commd6 – COMM domain-containing protein 6 in Danio rerio

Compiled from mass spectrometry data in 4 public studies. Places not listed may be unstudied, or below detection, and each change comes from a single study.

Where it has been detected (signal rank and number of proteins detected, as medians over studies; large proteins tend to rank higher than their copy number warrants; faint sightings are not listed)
- embryo; no. 2200 of 3800 (1 study)
- sperm; no. 2900 of 4700 (1 study)
- PAC2 cells; no. 3800 of 6400 (1 study)
- larval trunk; no. 4500 of 6800 (1 study)